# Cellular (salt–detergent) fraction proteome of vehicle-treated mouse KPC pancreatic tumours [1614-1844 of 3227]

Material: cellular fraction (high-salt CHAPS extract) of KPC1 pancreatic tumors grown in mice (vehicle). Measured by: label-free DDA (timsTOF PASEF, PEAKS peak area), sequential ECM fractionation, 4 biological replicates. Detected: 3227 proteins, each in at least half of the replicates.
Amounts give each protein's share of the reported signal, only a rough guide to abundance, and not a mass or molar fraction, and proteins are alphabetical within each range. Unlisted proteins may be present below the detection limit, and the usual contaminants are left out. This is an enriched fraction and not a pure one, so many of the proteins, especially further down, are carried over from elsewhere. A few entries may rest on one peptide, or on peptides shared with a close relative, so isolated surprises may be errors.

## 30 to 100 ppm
gene,accession,protein,known location
Abcd3,P55096,ATP-binding cassette sub-family D member 3,peroxisome
Acsl3,Q9CZW4,Fatty acid CoA ligase Acsl3,mitochondrion and peroxisome
Adi1,Q99JT9,Acireductone dioxygenase,cytoplasm and nucleus
Ankrd17,Q99NH0,Ankyrin repeat domain-containing protein 17,cytoplasm and nucleus
Apool,Q78IK4,MICOS complex subunit Mic27,mitochondrion
Arhgef1,Q61210,Rho guanine nucleotide exchange factor 1,cytoplasm and membrane
Bag6,Q9Z1R2,Large proline-rich protein BAG6,cytoplasm and cytosol
Bzw2,Q91VK1,eIF5-mimic protein 1,cytoplasm
Ccar2,Q8VDP4,Cell cycle and apoptosis regulator protein 2,nucleus and cytoplasm
Ddi2,A2ADY9,Protein DDI1 homolog 2,cytoplasm and cytosol
Dnmt1,P13864,DNA (cytosine-5)-methyltransferase 1,nucleus and cytoplasm
Ebp,P70245,"3-beta-hydroxysteroid-Delta(8),Delta(7)-isomerase",endoplasmic reticulum and nucleus
Eci2,Q9WUR2,Enoyl-CoA delta isomerase 2,mitochondrion and peroxisome
Edc4,Q3UJB9,Enhancer of mRNA-decapping protein 4,cytoplasm and p-body
Efemp1,Q8BPB5,EGF-containing fibulin-like extracellular matrix protein 1,secreted and extracellular space
Eif2ak2,Q03963,"Interferon-induced, double-stranded RNA-activated protein kinase",cytoplasm and nucleus
Elob,P62869,Elongin-B,nucleus
Elp2,Q91WG4,Elongator complex protein 2,cytoplasm and nucleus
Fbxo22,Q78JE5,F-box only protein 22,cytoplasm and myofibril
Glipr2,Q9CYL5,Golgi-associated plant pathogenesis-related protein 1,Golgi
Gng12,Q9DAS9,Guanine nucleotide-binding protein G(I)/G(S)/G(O) subunit gamma-12,cell membrane
Gpd1l,Q3ULJ0,Glycerol-3-phosphate dehydrogenase 1-like protein,cytoplasm
Gtpbp1,O08582,GTP-binding protein 1,cytoplasm
H3-3a,P84244,Histone H3.3,nucleus and chromosome
Hcfc1,Q61191,Host cell factor 1,nucleus and cytoplasm
Isoc2a,P85094,Isochorismatase domain-containing protein 2A,cytoplasm and nucleus
Itgb5,O70309,Integrin beta-5,cell membrane
Lsm8,Q6ZWM4,U6 snRNA-associated Sm-like protein LSm8,nucleus
Mcts1,Q9DB27,Malignant T-cell-amplified sequence 1,cytoplasm
Mcu,Q3UMR5,"Calcium uniporter protein, mitochondrial",mitochondrion
Ogt,Q8CGY8,UDP-N-acetylglucosamine--peptide N-acetylglucosaminyltransferase 110 kDa subunit,cytoplasm and nucleus
Polr1c,P52432,DNA-directed RNA polymerases I and III subunit RPAC1,nucleus and cytoplasm
Prrc1,Q3UPH1,Protein PRRC1,Golgi and cytoplasm
Psmd8,Q9CX56,26S proteasome non-ATPase regulatory subunit 8,
Ptpn11,P35235,Tyrosine-protein phosphatase non-receptor type 11,cytoplasm
Rai14,Q9EP71,Ankycorbin,cytoplasm and cytoskeleton
Rpl22l1,Q9D7S7,Ribosomal protein eL22-like 1,
Sart3,Q9JLI8,"Spliceosome associated factor 3, U4/U6 recycling protein",nucleus and nucleoplasm
Sdf2l1,Q9ESP1,Stromal cell-derived factor 2-like protein 1,endoplasmic reticulum
Smc4,Q8CG47,Structural maintenance of chromosomes protein 4,nucleus and cytoplasm
Snx1,Q9WV80,Sorting nexin-1,endosome membrane and Golgi
Sparc,P07214,SPARC,secreted and extracellular space
Top2a,Q01320,DNA topoisomerase 2-alpha,cytoplasm and nucleus
Ufd1,P70362,Ubiquitin recognition factor in ER-associated degradation protein 1,nucleus and cytoplasm
Vapb,Q9QY76,Vesicle-associated membrane protein-associated protein B,endoplasmic reticulum
Xpo7,Q9EPK7,Exportin-7,cytoplasm and nucleus

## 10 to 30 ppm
gene,accession,protein,known location
Abr,Q5SSL4,Active breakpoint cluster region-related protein,cell projection and dendritic spine
Acin1,Q9JIX8,Apoptotic chromatin condensation inducer in the nucleus,nucleus and nucleoplasm
Adam9,Q61072,Disintegrin and metalloproteinase domain-containing protein 9,cell membrane
Afg3l2,Q8JZQ2,Mitochondrial inner membrane m-AAA protease component AFG3L2,mitochondrion
Ahcyl2,Q68FL4,Putative adenosylhomocysteinase 3,cytoplasm and microsome
Akt1,P31750,RAC-alpha serine/threonine-protein kinase,cytoplasm and nucleus
Aldh16a1,Q571I9,Aldehyde dehydrogenase family 16 member A1,
Alg2,Q9DBE8,"Alpha-1,3/1,6-mannosyltransferase ALG2",endoplasmic reticulum
Ap1s1,P61967,AP-1 complex subunit sigma-1A,Golgi and cytoplasmic vesicle membrane
Ap3d1,O54774,AP-3 complex subunit delta-1,cytoplasm and Golgi
Appl2,Q8K3G9,DCC-interacting protein 13-beta,early endosome membrane and nucleus
Arl3,Q9WUL7,ADP-ribosylation factor-like protein 3,Golgi and cytoplasm
Armc10,Q9D0L7,Armadillo repeat-containing protein 10,endoplasmic reticulum and mitochondrion
Atp5me,Q06185,"ATP synthase F(0) complex subunit e, mitochondrial",mitochondrion
Babam2,Q8K3W0,BRISC and BRCA1-A complex member 2,cytoplasm and nucleus
Baz1b,Q9Z277,Tyrosine-protein kinase BAZ1B,nucleus
Bckdha,P50136,"2-oxoisovalerate dehydrogenase subunit alpha, mitochondrial",mitochondrion
Bcl2l13,P59017,Bcl-2-like protein 13,mitochondrion
Brox,Q8K2Q7,BRO1 domain-containing protein BROX,nucleus
Cab39,Q06138,Calcium-binding protein 39,cytoplasm
Cbx5,Q61686,Chromobox protein homolog 5,nucleus and chromosome
Cd177,Q8R2S8,CD177 antigen,cell membrane
Cd36,Q08857,Platelet glycoprotein 4,cell membrane and apical cell membrane
Cd63,P41731,CD63 antigen,cell membrane and lysosome
Cdk4,P30285,Cyclin-dependent kinase 4,cytoplasm and nucleus
Cdk6,Q64261,Cyclin-dependent kinase 6,cytoplasm and nucleus
Celf1,P28659,CUGBP Elav-like family member 1,nucleus and cytoplasm
Chordc1,Q9D1P4,Cysteine and histidine-rich domain-containing protein 1,
Cnpy2,Q9QXT0,Protein canopy homolog 2,endoplasmic reticulum
Col6a5,A6H584,Collagen alpha-5(VI) chain,secreted and extracellular space
Cops7a,Q9CZ04,COP9 signalosome complex subunit 7a,cytoplasm and nucleus
Cpt1a,P97742,"Carnitine O-palmitoyltransferase 1, liver isoform",mitochondrion
Crkl,P47941,Crk-like protein,
Cryab,P23927,Alpha-crystallin B chain,cytoplasm and cytosol
Cul4b,A2A432,Cullin-4B,cytoplasm and nucleus
Ddx18,Q8K363,ATP-dependent RNA helicase DDX18,nucleus and nucleolus
Ddx42,Q810A7,ATP-dependent RNA helicase DDX42,cytoplasm and nucleus
Degs1,O09005,Sphingolipid delta(4)-desaturase DES1,mitochondrion and endoplasmic reticulum
Dera,Q91YP3,Deoxyribose-phosphate aldolase,cytoplasm and cytoplasmic granule
Dis3,Q9CSH3,Exosome complex exonuclease RRP44,cytoplasm and nucleus
Dynlrb1,P62627,Dynein light chain roadblock-type 1,cytoplasm and cytoskeleton
Ecpas,Q6PDI5,Proteasome adapter and scaffold protein ECM29,endoplasmic reticulum and endosome
Efemp2,Q9WVJ9,EGF-containing fibulin-like extracellular matrix protein 2,secreted and extracellular space
Eif4a2,P10630,Eukaryotic initiation factor 4A-II,
Elp3,Q9CZX0,Elongator complex protein 3,cytoplasm and nucleus
Endod1,Q8C522,Endonuclease domain-containing 1 protein,secreted
Eppk1,Q8R0W0,Epiplakin,cytoplasm and cytoskeleton
Eps15l1,Q60902,Epidermal growth factor receptor substrate 15-like 1,cell membrane and nucleus
Erlin2,Q8BFZ9,Erlin-2,endoplasmic reticulum
Exosc4,Q921I9,Exosome complex component RRP41,cytoplasm and nucleus
Fam98b,Q80VD1,Protein FAM98B,nucleus and cytoplasm
Fau,P62862,Ubiquitin-like FUBI-ribosomal protein eS30 fusion protein,nucleus and cytoplasm
Fhl2,O70433,Four and a half LIM domains protein 2,cytoplasm and nucleus
Fhod1,Q6P9Q4,FH1/FH2 domain-containing protein 1,cytoplasm and cytosol
Fkbp9,Q9Z247,Peptidyl-prolyl cis-trans isomerase FKBP9,endoplasmic reticulum
Fmod,P50608,Fibromodulin,secreted and extracellular space
Galnt2,Q6PB93,Polypeptide N-acetylgalactosaminyltransferase 2,Golgi and secreted
Gbe1,Q9D6Y9,"1,4-alpha-glucan-branching enzyme",
Gfm1,Q8K0D5,"Elongation factor G, mitochondrial",mitochondrion
Gltp,Q9JL62,Glycolipid transfer protein,cytoplasm
Gnb4,P29387,Guanine nucleotide-binding protein subunit beta-4,
Gnpda1,O88958,Glucosamine-6-phosphate deaminase 1,cytoplasm
Grb2,Q60631,Growth factor receptor-bound protein 2,nucleus and cytoplasm
Gtf2f1,Q3THK3,General transcription factor IIF subunit 1,nucleus
Hacd3,Q8K2C9,Very-long-chain (3R)-3-hydroxyacyl-CoA dehydratase 3,endoplasmic reticulum
Hebp1,Q9R257,Heme-binding protein 1,cytoplasm
Hibch,Q8QZS1,"3-hydroxyisobutyryl-CoA hydrolase, mitochondrial",mitochondrion
Hip1,Q8VD75,Huntingtin-interacting protein 1,cytoplasm and nucleus
Hk3,Q3TRM8,Hexokinase-3,
Hnrnpdl,Q9Z130,Heterogeneous nuclear ribonucleoprotein D-like,nucleus and cytoplasm
Hpcal1,P62748,Hippocalcin-like protein 1,membrane
Hsd17b8,P50171,(3R)-3-hydroxyacyl-CoA dehydrogenase,mitochondrion
Ifi30,Q9ESY9,Gamma-interferon-inducible lysosomal thiol reductase,secreted and lysosome
Igkv9-120,P01639,Immunoglobulin kappa chain variable 9-120,
Ikbip,Q9DBZ1,Inhibitor of nuclear factor kappa-B kinase-interacting protein,endoplasmic reticulum
Itpr3,P70227,"Inositol 1,4,5-trisphosphate-gated calcium channel ITPR3",endoplasmic reticulum and cytoplasmic vesicle
Ivd,Q9JHI5,"Isovaleryl-CoA dehydrogenase, mitochondrial",mitochondrion
Jchain,P01592,Immunoglobulin J chain,secreted
Klc4,Q9DBS5,Kinesin light chain 4,cytoplasm and cytoskeleton
Lama5,Q61001,Laminin subunit alpha-5,secreted and extracellular space
Lamtor2,Q9JHS3,Ragulator complex protein LAMTOR2,late endosome membrane and lysosome
Lbr,Q3U9G9,Delta(14)-sterol reductase LBR,nucleus and cytoplasm
Lgals6,O54891,Galectin-6,
Lrrc47,Q505F5,Leucine-rich repeat-containing protein 47,
Luc7l3,Q5SUF2,Luc7-like protein 3,nucleus
Map1s,Q8C052,Microtubule-associated protein 1S,nucleus and cytoplasm
Mapk14,P47811,Mitogen-activated protein kinase 14,cytoplasm and nucleus
Marcksl1,P28667,MARCKS-related protein,cytoplasm and cytoskeleton
Mcam,Q8R2Y2,Cell surface glycoprotein MUC18,membrane
Mesd,Q9ERE7,LRP chaperone MESD,endoplasmic reticulum
Mob1a,Q921Y0,MOB kinase activator 1A,
Mocs3,A2BDX3,Adenylyltransferase and sulfurtransferase MOCS3,cytoplasm and cytosol
Msh2,P43247,DNA mismatch repair protein Msh2,nucleus and chromosome
Msr1,P30204,Macrophage scavenger receptor types I and II,membrane
Mtdh,Q80WJ7,Protein LYRIC,endoplasmic reticulum and nucleus
Naa25,Q8BWZ3,"N-alpha-acetyltransferase 25, NatB auxiliary subunit",cytoplasm
Naa50,Q6PGB6,N-alpha-acetyltransferase 50,cytoplasm and nucleus
Ndufa6,Q9CQZ5,NADH dehydrogenase [ubiquinone] 1 alpha subcomplex subunit 6,mitochondrion
Ndufs7,Q9DC70,"NADH dehydrogenase [ubiquinone] iron-sulfur protein 7, mitochondrial",mitochondrion
Nek7,Q9ES74,Serine/threonine-protein kinase Nek7,nucleus and cytoplasm
Nfkb2,Q9WTK5,Nuclear factor NF-kappa-B p100 subunit,nucleus and cytoplasm
Nif3l1,Q9EQ80,NIF3-like protein 1,cytoplasm and nucleus
Nifk,Q91VE6,MKI67 FHA domain-interacting nucleolar phosphoprotein,nucleus and nucleolus
Nptn,P97300,Neuroplastin,cell membrane and postsynaptic density
Nudcd1,Q6PIP5,NudC domain-containing protein 1,cytoplasm and nucleus
Nup155,Q99P88,Nuclear pore complex protein Nup155,nucleus and nuclear pore complex
Olfml3,Q8BK62,Olfactomedin-like protein 3,secreted
Opa1,P58281,"Dynamin-like GTPase OPA1, mitochondrial",mitochondrion
Orm2,P07361,Alpha-1-acid glycoprotein 2,secreted
Osbpl9,A2A8Z1,Oxysterol-binding protein-related protein 9,late endosome membrane and Golgi
Otud4,B2RRE7,OTU domain-containing protein 4,cytoplasm and nucleus
Oxsr1,Q6P9R2,Serine/threonine-protein kinase OSR1,cytoplasm
Pabpn1,Q8CCS6,Polyadenylate-binding protein 2,cytoplasm and nucleus
Pdap1,Q3UHX2,28 kDa heat- and acid-stable phosphoprotein,
Pds5a,Q6A026,Sister chromatid cohesion protein PDS5 homolog A,nucleus
Pla2g15,Q8VEB4,Lysosomal phospholipase A and acyltransferase,secreted and lysosome
Plscr1,Q9JJ00,Phospholipid scramblase 1,cell membrane and nucleus
Pnkp,Q9JLV6,Bifunctional polynucleotide phosphatase/kinase,nucleus
Pnpt1,Q8K1R3,"Polyribonucleotide nucleotidyltransferase 1, mitochondrial",cytoplasm and mitochondrion
Polr2b,Q8CFI7,DNA-directed RNA polymerase II subunit RPB2,nucleus
Ppm1g,Q61074,Protein phosphatase 1G,nucleus and membrane
Ppp1r7,Q3UM45,Protein phosphatase 1 regulatory subunit 7,nucleus
Ppp2r5c,Q60996,Serine/threonine-protein phosphatase 2A 56 kDa regulatory subunit gamma isoform,nucleus and chromosome
Ppp6c,Q9CQR6,Serine/threonine-protein phosphatase 6 catalytic subunit,mitochondrion and cytoplasm
Praf2,Q9JIG8,PRA1 family protein 2,endosome membrane
Preb,Q9WUQ2,Guanine nucleotide-exchange factor SEC12,endoplasmic reticulum and nucleus
Prmt5,Q8CIG8,Protein arginine N-methyltransferase 5,cytoplasm and nucleus
Prnp,P04925,Major prion protein,cell membrane and Golgi
Psme3,P61290,Proteasome activator complex subunit 3,nucleus and cytoplasm
Psmg1,Q9JK23,Proteasome assembly chaperone 1,cytoplasm and endoplasmic reticulum
Pspc1,Q8R326,Paraspeckle component 1,nucleus and nucleolus
Ptgr2,Q8VDQ1,Prostaglandin reductase 2,cytoplasm
Ptgr3,Q8BGC4,Prostaglandin reductase-3,peroxisome
Ptprc,P06800,Receptor-type tyrosine-protein phosphatase C,cell membrane and membrane raft
Ptrh2,Q8R2Y8,"Peptidyl-tRNA hydrolase 2, mitochondrial",mitochondrion
Rabggta,Q9JHK4,Geranylgeranyl transferase type-2 subunit alpha,
Rala,P63321,Ras-related protein Ral-A,cell membrane and cleavage furrow
Ralb,Q9JIW9,Ras-related protein Ral-B,cell membrane and midbody
Ranbp3,Q9CT10,Ran-binding protein 3,cytoplasm and nucleus
Ripk3,Q9QZL0,Receptor-interacting serine/threonine-protein kinase 3,cytoplasm and cytosol
Rpa1,Q8VEE4,Replication protein A 70 kDa DNA-binding subunit,nucleus and pml body
Rpe,Q8VEE0,Ribulose-phosphate 3-epimerase,
Rps27,Q6ZWU9,Small ribosomal subunit protein eS27,cytoplasm and nucleus
Rps6ka1,P18653,Ribosomal protein S6 kinase alpha-1,nucleus and cytoplasm
Rps6ka3,P18654,Ribosomal protein S6 kinase alpha-3,nucleus and cytoplasm
Rrp12,Q6P5B0,RRP12-like protein,nucleus and nucleolus
S100a13,P97352,Protein S100-A13,cytoplasm and secreted
Sbds,P70122,Ribosome maturation protein SBDS,cytoplasm and nucleus
Sec63,Q8VHE0,Translocation protein SEC63 homolog,endoplasmic reticulum
Septin8,Q8CHH9,Septin-8,cytoplasm and cytoskeleton
Serpinf2,Q61247,Alpha-2-antiplasmin,secreted
Setd3,Q91WC0,Actin-histidine N-methyltransferase,cytoplasm and nucleus
Sh3bgrl2,Q8BG73,SH3 domain-binding glutamic acid-rich-like protein 2,nucleus
Sh3gl1,Q62419,Endophilin-A2,cytoplasm and early endosome membrane
Shc1,P98083,SHC-transforming protein 1,cytoplasm and cell junction
Skp1,Q9WTX5,S-phase kinase-associated protein 1,
Slc16a3,P57787,Monocarboxylate transporter 4,cell membrane and basolateral cell membrane
Slc39a7,Q31125,Zinc transporter SLC39A7,endoplasmic reticulum and Golgi
Smarca4,Q3TKT4,SWI/SNF-related matrix-associated actin-dependent regulator of chromatin subfamily A member 4,nucleus
Snrpc,Q62241,U1 small nuclear ribonucleoprotein C,nucleus
Snx4,Q91YJ2,Sorting nexin-4,early endosome and early endosome membrane
Sord,Q64442,Sorbitol dehydrogenase,mitochondrion and cell projection
Spon1,Q8VCC9,Spondin-1,secreted and extracellular space
Sptlc2,P97363,Serine palmitoyltransferase 2,endoplasmic reticulum
Sting1,Q3TBT3,Stimulator of interferon genes protein,endoplasmic reticulum and cytoplasm
Stmn1,P54227,Stathmin,cytoplasm and cytoskeleton
Strn,O55106,Striatin,cytoplasm and membrane
Syne2,Q6ZWQ0,Nesprin-2,nucleus and sarcoplasmic reticulum membrane
Sypl1,O09117,Synaptophysin-like protein 1,cytoplasmic vesicle membrane and melanosome
Tap2,P36371,Antigen peptide transporter 2,endoplasmic reticulum
Tbcb,Q9D1E6,Tubulin-folding cofactor B,cytoplasm and cytoskeleton
Tm9sf4,Q8BH24,Transmembrane 9 superfamily member 4,membrane and Golgi
Tmem165,P52875,Putative divalent cation/proton antiporter TMEM165,Golgi
Tmem214,Q8BM55,Transmembrane protein 214,endoplasmic reticulum
Tomm70,Q9CZW5,Mitochondrial import receptor subunit TOM70,mitochondrion
Tra2a,Q6PFR5,Transformer-2 protein homolog alpha,nucleus
Trmt112,Q9DCG9,Multifunctional methyltransferase subunit TRM112-like protein,nucleus and nucleoplasm
Tsr1,Q5SWD9,Pre-rRNA-processing protein TSR1 homolog,nucleus and nucleolus
Tubb2a,Q7TMM9,Tubulin beta-2A chain,cytoplasm and cytoskeleton
Ube2v2,Q9D2M8,Ubiquitin-conjugating enzyme E2 variant 2,
Uqcrh,P99028,"Cytochrome b-c1 complex subunit 6, mitochondrial",mitochondrion
Usp15,Q8R5H1,Ubiquitin carboxyl-terminal hydrolase 15,cytoplasm and nucleus
Vkorc1,Q9CRC0,Vitamin K epoxide reductase complex subunit 1,endoplasmic reticulum
Wdr82,Q8BFQ4,WD repeat-containing protein 82,nucleus and chromosome
Xrn2,Q9DBR1,5'-3' exoribonuclease 2,nucleus and nucleolus